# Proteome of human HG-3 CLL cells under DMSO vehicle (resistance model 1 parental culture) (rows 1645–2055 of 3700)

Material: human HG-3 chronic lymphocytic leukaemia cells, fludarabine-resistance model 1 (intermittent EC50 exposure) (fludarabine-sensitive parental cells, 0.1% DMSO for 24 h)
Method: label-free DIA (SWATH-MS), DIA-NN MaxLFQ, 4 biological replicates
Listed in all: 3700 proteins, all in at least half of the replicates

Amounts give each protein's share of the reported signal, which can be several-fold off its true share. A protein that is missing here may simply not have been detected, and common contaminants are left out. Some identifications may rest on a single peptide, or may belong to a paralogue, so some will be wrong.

| rank | symbol | abundance (ppm) | detected in |
| --- | --- | --- | --- |
| 1645 | BABAM2 | 120 | 4/4 |
| 1646 | PTPN7 | 120 | 4/4 |
| 1647 | NDRG3 | 120 | 4/4 |
| 1648 | GSDME | 120 | 4/4 |
| 1649 | BCAT1 | 110 | 4/4 |
| 1650 | MRPS34 | 110 | 4/4 |
| 1651 | CHCHD2 | 110 | 4/4 |
| 1652 | SEH1L | 110 | 4/4 |
| 1653 | RCL1 | 110 | 4/4 |
| 1654 | SLC7A5 | 110 | 4/4 |
| 1655 | RBM26 | 110 | 4/4 |
| 1656 | VAMP7 | 110 | 4/4 |
| 1657 | MRPS25 | 110 | 4/4 |
| 1658 | DCAF13 | 110 | 4/4 |
| 1659 | UBXN4 | 110 | 4/4 |
| 1660 | MRPL46 | 110 | 4/4 |
| 1661 | KDM2A | 110 | 4/4 |
| 1662 | PTPN2 | 110 | 4/4 |
| 1663 | REPS1 | 110 | 4/4 |
| 1664 | OSTF1 | 110 | 4/4 |
| 1665 | LSR | 110 | 4/4 |
| 1666 | SARS2 | 110 | 4/4 |
| 1667 | LAMP2 | 110 | 4/4 |
| 1668 | OGA | 110 | 4/4 |
| 1669 | DHX30 | 110 | 4/4 |
| 1670 | CIAO2B | 110 | 4/4 |
| 1671 | NOL6 | 110 | 4/4 |
| 1672 | NRF1 | 110 | 4/4 |
| 1673 | PDLIM5 | 110 | 4/4 |
| 1674 | PIK3CD | 110 | 4/4 |
| 1675 | SORL1 | 110 | 4/4 |
| 1676 | DOCK10 | 110 | 4/4 |
| 1677 | CSTF3 | 110 | 4/4 |
| 1678 | ALDH4A1 | 110 | 4/4 |
| 1679 | ASCC2 | 110 | 4/4 |
| 1680 | UBR4 | 110 | 4/4 |
| 1681 | EXOSC9 | 110 | 4/4 |
| 1682 | FBXO22 | 110 | 4/4 |
| 1683 | SKIC8 | 110 | 4/4 |
| 1684 | ARID1A | 110 | 4/4 |
| 1685 | GFUS | 110 | 4/4 |
| 1686 | PSMG3 | 110 | 4/4 |
| 1687 | SMAD2 | 110 | 4/4 |
| 1688 | CLPX | 110 | 4/4 |
| 1689 | ARF5 | 110 | 4/4 |
| 1690 | MEF2C | 110 | 4/4 |
| 1691 | PRCP | 110 | 4/4 |
| 1692 | USP47 | 110 | 4/4 |
| 1693 | NEK9 | 110 | 4/4 |
| 1694 | GRSF1 | 110 | 4/4 |
| 1695 | PLBD2 | 110 | 4/4 |
| 1696 | PITHD1 | 110 | 4/4 |
| 1697 | STAT5A | 110 | 4/4 |
| 1698 | CNN3 | 110 | 4/4 |
| 1699 | TEX10 | 110 | 4/4 |
| 1700 | PFDN5 | 110 | 4/4 |
| 1701 | ILVBL | 110 | 4/4 |
| 1702 | AK6 | 110 | 4/4 |
| 1703 | LUC7L3 | 110 | 4/4 |
| 1704 | GMPPA | 110 | 4/4 |
| 1705 | NDUFB1 | 110 | 4/4 |
| 1706 | PIK3R1 | 110 | 4/4 |
| 1707 | ELP1 | 110 | 4/4 |
| 1708 | ZFR | 110 | 4/4 |
| 1709 | FIG4 | 110 | 4/4 |
| 1710 | UTP15 | 110 | 4/4 |
| 1711 | RHOT2 | 110 | 4/4 |
| 1712 | HDAC2 | 110 | 4/4 |
| 1713 | TMEM214 | 110 | 4/4 |
| 1714 | GLRX | 110 | 4/4 |
| 1715 | SPOUT1 | 110 | 4/4 |
| 1716 | AMPD2 | 110 | 4/4 |
| 1717 | PRRC2C | 110 | 4/4 |
| 1718 | MGLL | 110 | 4/4 |
| 1719 | BPNT1 | 110 | 4/4 |
| 1720 | LSM12 | 110 | 4/4 |
| 1721 | NOP9 | 110 | 4/4 |
| 1722 | SMCHD1 | 110 | 4/4 |
| 1723 | NUP54 | 110 | 4/4 |
| 1724 | ZNF638 | 110 | 4/4 |
| 1725 | SNRPE | 110 | 4/4 |
| 1726 | EIF4A2 | 110 | 4/4 |
| 1727 | HERC4 | 110 | 4/4 |
| 1728 | LSM4 | 110 | 4/4 |
| 1729 | PSMD7 | 110 | 4/4 |
| 1730 | CNPY2 | 110 | 4/4 |
| 1731 | OSBPL9 | 110 | 4/4 |
| 1732 | COPS5 | 110 | 4/4 |
| 1733 | TXLNA | 100 | 4/4 |
| 1734 | RAB5B | 100 | 4/4 |
| 1735 | NTPCR | 100 | 4/4 |
| 1736 | ABI3 | 100 | 4/4 |
| 1737 | EFL1 | 100 | 4/4 |
| 1738 | AP3M1 | 100 | 4/4 |
| 1739 | AP3D1 | 100 | 4/4 |
| 1740 | NOP2 | 100 | 4/4 |
| 1741 | EMC7 | 100 | 4/4 |
| 1742 | NIP7 | 100 | 4/4 |
| 1743 | SQSTM1 | 100 | 4/4 |
| 1744 | PTDSS1 | 100 | 4/4 |
| 1745 | ARFGAP2 | 100 | 4/4 |
| 1746 | PSPH | 100 | 4/4 |
| 1747 | NMT1 | 100 | 4/4 |
| 1748 | DNAJC11 | 100 | 4/4 |
| 1749 | GPHN | 100 | 4/4 |
| 1750 | DCK | 100 | 4/4 |
| 1751 | PUM3 | 100 | 4/4 |
| 1752 | NDUFS8 | 100 | 4/4 |
| 1753 | QDPR | 100 | 4/4 |
| 1754 | FOXRED1 | 100 | 4/4 |
| 1755 | IGBP1 | 100 | 4/4 |
| 1756 | ABCF1 | 100 | 4/4 |
| 1757 | TRRAP | 100 | 4/4 |
| 1758 | MRPL27 | 100 | 4/4 |
| 1759 | GMDS | 100 | 4/4 |
| 1760 | SSNA1 | 100 | 4/4 |
| 1761 | ALDH1B1 | 100 | 4/4 |
| 1762 | DYNLRB1 | 100 | 4/4 |
| 1763 | ARF4 | 100 | 4/4 |
| 1764 | GCLM | 100 | 4/4 |
| 1765 | ESAM | 100 | 4/4 |
| 1766 | PPM1A | 100 | 4/4 |
| 1767 | CNPY3 | 100 | 4/4 |
| 1768 | TBCD | 100 | 4/4 |
| 1769 | SEC61A1 | 100 | 4/4 |
| 1770 | TRMT1 | 100 | 4/4 |
| 1771 | PML | 100 | 4/4 |
| 1772 | MCMBP | 100 | 4/4 |
| 1773 | NOL11 | 100 | 4/4 |
| 1774 | ATP6V1H | 100 | 4/4 |
| 1775 | NOC4L | 100 | 4/4 |
| 1776 | C12orf57 | 100 | 4/4 |
| 1777 | CXXC1 | 100 | 3/4 |
| 1778 | ATP2A2 | 100 | 4/4 |
| 1779 | THYN1 | 100 | 4/4 |
| 1780 | SCRIB | 100 | 4/4 |
| 1781 | HDAC1 | 100 | 4/4 |
| 1782 | DCAF7 | 100 | 4/4 |
| 1783 | AARSD1 | 100 | 4/4 |
| 1784 | THUMPD1 | 99 | 4/4 |
| 1785 | CNN2 | 99 | 4/4 |
| 1786 | APMAP | 99 | 4/4 |
| 1787 | SOD2 | 99 | 4/4 |
| 1788 | ESYT2 | 99 | 4/4 |
| 1789 | GSTK1 | 99 | 4/4 |
| 1790 | PTK2B | 99 | 4/4 |
| 1791 | COPS3 | 99 | 4/4 |
| 1792 | UTP14A | 99 | 4/4 |
| 1793 | TXNDC9 | 99 | 4/4 |
| 1794 | RPS6KA3 | 99 | 4/4 |
| 1795 | NUP62 | 98 | 4/4 |
| 1796 | UBLCP1 | 98 | 4/4 |
| 1797 | LNPEP | 98 | 4/4 |
| 1798 | FDFT1 | 98 | 4/4 |
| 1799 | CSNK2B | 98 | 4/4 |
| 1800 | DNAJC19 | 98 | 4/4 |
| 1801 | SMS | 98 | 4/4 |
| 1802 | MPG | 98 | 4/4 |
| 1803 | MRPL53 | 98 | 4/4 |
| 1804 | IRF2BPL | 98 | 4/4 |
| 1805 | ERI3 | 97 | 4/4 |
| 1806 | SMARCE1 | 97 | 4/4 |
| 1807 | MT-ND1 | 97 | 4/4 |
| 1808 | DPM3 | 97 | 4/4 |
| 1809 | TOMM22 | 97 | 4/4 |
| 1810 | CARS2 | 97 | 4/4 |
| 1811 | BRD2 | 97 | 4/4 |
| 1812 | CTU2 | 97 | 4/4 |
| 1813 | MBD3 | 97 | 4/4 |
| 1814 | SNTB2 | 97 | 4/4 |
| 1815 | ARID3A | 97 | 4/4 |
| 1816 | DDX41 | 96 | 4/4 |
| 1817 | RAB2A | 96 | 4/4 |
| 1818 | MAN2B1 | 96 | 4/4 |
| 1819 | CUL3 | 96 | 4/4 |
| 1820 | SEPHS1 | 96 | 4/4 |
| 1821 | NPLOC4 | 96 | 4/4 |
| 1822 | EXOSC1 | 96 | 4/4 |
| 1823 | UBE2Z | 96 | 4/4 |
| 1824 | MAD1L1 | 96 | 4/4 |
| 1825 | IRAG2 | 96 | 4/4 |
| 1826 | EIF2B2 | 96 | 4/4 |
| 1827 | DDX50 | 96 | 4/4 |
| 1828 | CNOT2 | 95 | 4/4 |
| 1829 | STK26 | 95 | 4/4 |
| 1830 | SKIC2 | 95 | 4/4 |
| 1831 | VAV1 | 95 | 4/4 |
| 1832 | MRPL18 | 95 | 4/4 |
| 1833 | PGM3 | 95 | 4/4 |
| 1834 | PRPF38A | 95 | 4/4 |
| 1835 | CMPK1 | 95 | 4/4 |
| 1836 | MRPL17 | 95 | 4/4 |
| 1837 | GYS1 | 95 | 4/4 |
| 1838 | RNF40 | 95 | 4/4 |
| 1839 | STX17 | 95 | 4/4 |
| 1840 | SYMPK | 95 | 4/4 |
| 1841 | ANKHD1 | 95 | 4/4 |
| 1842 | COLGALT1 | 94 | 4/4 |
| 1843 | PLAA | 94 | 4/4 |
| 1844 | UBAP2 | 94 | 4/4 |
| 1845 | FTO | 94 | 4/4 |
| 1846 | RDX | 94 | 4/4 |
| 1847 | TOP1 | 94 | 4/4 |
| 1848 | CLPP | 94 | 4/4 |
| 1849 | REL | 94 | 4/4 |
| 1850 | PRPF3 | 94 | 4/4 |
| 1851 | TRNT1 | 93 | 4/4 |
| 1852 | FAF1 | 93 | 4/4 |
| 1853 | RPS29 | 93 | 4/4 |
| 1854 | LSS | 93 | 4/4 |
| 1855 | TAB1 | 93 | 4/4 |
| 1856 | PLRG1 | 93 | 4/4 |
| 1857 | METTL3 | 93 | 4/4 |
| 1858 | VARS2 | 93 | 4/4 |
| 1859 | PICALM | 93 | 4/4 |
| 1860 | DNAJC3 | 93 | 4/4 |
| 1861 | AP2A2 | 93 | 4/4 |
| 1862 | ZC3H14 | 93 | 4/4 |
| 1863 | RPRD1B | 92 | 4/4 |
| 1864 | UBE2N | 92 | 3/4 |
| 1865 | SYNGR2 | 92 | 4/4 |
| 1866 | COPG2 | 92 | 4/4 |
| 1867 | DNAAF5 | 92 | 4/4 |
| 1868 | OAS2 | 92 | 4/4 |
| 1869 | TXNL4A | 92 | 4/4 |
| 1870 | RTF1 | 92 | 4/4 |
| 1871 | NSF | 92 | 4/4 |
| 1872 | GPD2 | 92 | 4/4 |
| 1873 | POLR1F | 92 | 4/4 |
| 1874 | ARHGEF2 | 92 | 4/4 |
| 1875 | IL16 | 91 | 4/4 |
| 1876 | ERLIN2 | 91 | 4/4 |
| 1877 | RFC3 | 91 | 4/4 |
| 1878 | NDUFA6 | 91 | 4/4 |
| 1879 | CEBPZ | 91 | 4/4 |
| 1880 | FAM3C | 91 | 4/4 |
| 1881 | POLDIP3 | 91 | 4/4 |
| 1882 | TIMM50 | 91 | 4/4 |
| 1883 | ERAL1 | 91 | 4/4 |
| 1884 | MMUT | 91 | 4/4 |
| 1885 | ALDH16A1 | 91 | 4/4 |
| 1886 | SLAMF6 | 90 | 4/4 |
| 1887 | GALNT2 | 90 | 4/4 |
| 1888 | NDUFS4 | 90 | 4/4 |
| 1889 | ARHGAP30 | 90 | 4/4 |
| 1890 | PPP4R2 | 90 | 4/4 |
| 1891 | ACSL4 | 90 | 4/4 |
| 1892 | MRPL11 | 90 | 4/4 |
| 1893 | SLC2A1 | 90 | 4/4 |
| 1894 | TRIM21 | 90 | 4/4 |
| 1895 | NAA50 | 90 | 4/4 |
| 1896 | OGDH | 90 | 4/4 |
| 1897 | NRDC | 89 | 4/4 |
| 1898 | CTNNBL1 | 89 | 4/4 |
| 1899 | CGGBP1 | 89 | 4/4 |
| 1900 | ATP2A3 | 89 | 4/4 |
| 1901 | PPIL3 | 89 | 4/4 |
| 1902 | OSBP | 89 | 4/4 |
| 1903 | SCAMP3 | 89 | 4/4 |
| 1904 | NOSIP | 89 | 4/4 |
| 1905 | STAG2 | 88 | 4/4 |
| 1906 | ATL3 | 88 | 4/4 |
| 1907 | NENF | 88 | 4/4 |
| 1908 | THOC6 | 88 | 4/4 |
| 1909 | PSMD5 | 88 | 4/4 |
| 1910 | FHL1 | 88 | 4/4 |
| 1911 | PUS7 | 88 | 4/4 |
| 1912 | PAAF1 | 88 | 4/4 |
| 1913 | ARAP1 | 88 | 4/4 |
| 1914 | POLR2D | 88 | 4/4 |
| 1915 | L2HGDH | 88 | 4/4 |
| 1916 | SET | 88 | 4/4 |
| 1917 | DHX38 | 88 | 4/4 |
| 1918 | ACSS1 | 87 | 4/4 |
| 1919 | PURA | 87 | 4/4 |
| 1920 | TKFC | 87 | 4/4 |
| 1921 | TMX4 | 87 | 4/4 |
| 1922 | RBBP4 | 87 | 4/4 |
| 1923 | ARFIP1 | 87 | 4/4 |
| 1924 | BABAM1 | 87 | 4/4 |
| 1925 | NDUFAF3 | 87 | 4/4 |
| 1926 | MON1A | 87 | 2/4 |
| 1927 | SPART | 87 | 4/4 |
| 1928 | DOCK8 | 87 | 4/4 |
| 1929 | SMARCC2 | 87 | 4/4 |
| 1930 | REEP5 | 87 | 4/4 |
| 1931 | DYNC1LI2 | 87 | 4/4 |
| 1932 | IMPDH1 | 86 | 4/4 |
| 1933 | ARHGAP45 | 86 | 4/4 |
| 1934 | HMBS | 86 | 4/4 |
| 1935 | BCL10 | 86 | 4/4 |
| 1936 | SNX11 | 86 | 4/4 |
| 1937 | CLPB | 86 | 4/4 |
| 1938 | PTPN23 | 86 | 4/4 |
| 1939 | APOO | 86 | 4/4 |
| 1940 | VKORC1L1 | 86 | 4/4 |
| 1941 | NUDCD3 | 85 | 4/4 |
| 1942 | RPUSD2 | 85 | 4/4 |
| 1943 | DNTTIP2 | 85 | 4/4 |
| 1944 | CNOT9 | 85 | 4/4 |
| 1945 | DIMT1 | 85 | 4/4 |
| 1946 | ACOT8 | 85 | 4/4 |
| 1947 | ACADSB | 85 | 4/4 |
| 1948 | STOM | 85 | 4/4 |
| 1949 | FAM98B | 85 | 4/4 |
| 1950 | CCDC88B | 85 | 4/4 |
| 1951 | MRPS17 | 85 | 4/4 |
| 1952 | DDX24 | 85 | 4/4 |
| 1953 | SEC16A | 85 | 4/4 |
| 1954 | MRPL4 | 85 | 4/4 |
| 1955 | ANKRD44 | 85 | 4/4 |
| 1956 | YRDC | 85 | 4/4 |
| 1957 | RIOX1 | 85 | 4/4 |
| 1958 | SDF2L1 | 84 | 4/4 |
| 1959 | MYO9B | 84 | 4/4 |
| 1960 | TMX3 | 84 | 4/4 |
| 1961 | WDR70 | 84 | 4/4 |
| 1962 | SREK1 | 84 | 4/4 |
| 1963 | STX12 | 84 | 4/4 |
| 1964 | TUBGCP2 | 84 | 4/4 |
| 1965 | HTT | 84 | 4/4 |
| 1966 | UBXN7 | 83 | 4/4 |
| 1967 | SH3GLB1 | 83 | 4/4 |
| 1968 | UBE2L6 | 83 | 4/4 |
| 1969 | VPS4B | 83 | 4/4 |
| 1970 | LRWD1 | 83 | 4/4 |
| 1971 | RAP1GDS1 | 83 | 4/4 |
| 1972 | PWP1 | 83 | 4/4 |
| 1973 | LY75 | 83 | 4/4 |
| 1974 | PDHA1 | 83 | 4/4 |
| 1975 | TRAPPC3 | 83 | 4/4 |
| 1976 | GEMIN5 | 83 | 4/4 |
| 1977 | COIL | 83 | 4/4 |
| 1978 | ABHD10 | 83 | 4/4 |
| 1979 | MAX | 83 | 4/4 |
| 1980 | BCAS2 | 83 | 4/4 |
| 1981 | STRBP | 82 | 4/4 |
| 1982 | JCHAIN | 82 | 4/4 |
| 1983 | PAIP1 | 82 | 4/4 |
| 1984 | BCCIP | 82 | 4/4 |
| 1985 | RBM15 | 82 | 4/4 |
| 1986 | SEC23A | 82 | 4/4 |
| 1987 | RGS14 | 82 | 4/4 |
| 1988 | SNAP29 | 82 | 4/4 |
| 1989 | METTL16 | 82 | 4/4 |
| 1990 | OTUD6B | 82 | 4/4 |
| 1991 | ISY1 | 82 | 4/4 |
| 1992 | LARS2 | 82 | 4/4 |
| 1993 | URB1 | 82 | 4/4 |
| 1994 | CPT2 | 82 | 4/4 |
| 1995 | IKBKG | 82 | 4/4 |
| 1996 | IFI16 | 82 | 4/4 |
| 1997 | LIMS1 | 82 | 4/4 |
| 1998 | HMGCS1 | 82 | 4/4 |
| 1999 | EEA1 | 82 | 4/4 |
| 2000 | CNOT11 | 82 | 4/4 |
| 2001 | SASH3 | 81 | 4/4 |
| 2002 | GTF3C3 | 81 | 4/4 |
| 2003 | HAGH | 81 | 4/4 |
| 2004 | METTL26 | 81 | 4/4 |
| 2005 | RSL1D1 | 81 | 4/4 |
| 2006 | ALDH5A1 | 81 | 4/4 |
| 2007 | USP48 | 81 | 4/4 |
| 2008 | WDR46 | 81 | 4/4 |
| 2009 | MAP2K2 | 81 | 4/4 |
| 2010 | CMSS1 | 81 | 4/4 |
| 2011 | LCP2 | 81 | 4/4 |
| 2012 | DHFR | 81 | 4/4 |
| 2013 | SLC4A1AP | 81 | 4/4 |
| 2014 | SEPTIN8 | 81 | 4/4 |
| 2015 | WDR82 | 81 | 4/4 |
| 2016 | KPNA1 | 81 | 4/4 |
| 2017 | HLA-DPA1 | 81 | 4/4 |
| 2018 | TPT1 | 81 | 4/4 |
| 2019 | FTSJ3 | 81 | 4/4 |
| 2020 | AIP | 80 | 4/4 |
| 2021 | NFS1 | 80 | 4/4 |
| 2022 | MED1 | 80 | 4/4 |
| 2023 | UBE2A | 80 | 4/4 |
| 2024 | NBN | 80 | 4/4 |
| 2025 | IFT25 | 80 | 4/4 |
| 2026 | YLPM1 | 80 | 4/4 |
| 2027 | GTF2A1 | 80 | 4/4 |
| 2028 | PCYT2 | 80 | 4/4 |
| 2029 | ATG7 | 80 | 4/4 |
| 2030 | EIF3J | 80 | 4/4 |
| 2031 | ELP5 | 80 | 3/4 |
| 2032 | MRPL16 | 80 | 4/4 |
| 2033 | PPP1R8 | 79 | 4/4 |
| 2034 | NARS2 | 79 | 4/4 |
| 2035 | LRRFIP1 | 79 | 4/4 |
| 2036 | RIF1 | 79 | 4/4 |
| 2037 | DOHH | 79 | 4/4 |
| 2038 | TRAPPC6B | 79 | 3/4 |
| 2039 | NUDCD2 | 79 | 4/4 |
| 2040 | SIN3A | 79 | 4/4 |
| 2041 | TRMT6 | 79 | 4/4 |
| 2042 | DCTN4 | 79 | 4/4 |
| 2043 | VPS33B | 79 | 4/4 |
| 2044 | BRK1 | 79 | 4/4 |
| 2045 | ZNF326 | 79 | 4/4 |
| 2046 | UVRAG | 79 | 4/4 |
| 2047 | ETFDH | 78 | 4/4 |
| 2048 | VAT1 | 78 | 4/4 |
| 2049 | ATP6V1G1 | 78 | 4/4 |
| 2050 | PPWD1 | 78 | 4/4 |
| 2051 | C11orf68 | 78 | 4/4 |
| 2052 | PIP4K2A | 78 | 4/4 |
| 2053 | MDN1 | 78 | 4/4 |
| 2054 | SLC16A3 | 78 | 4/4 |
| 2055 | EML3 | 78 | 4/4 |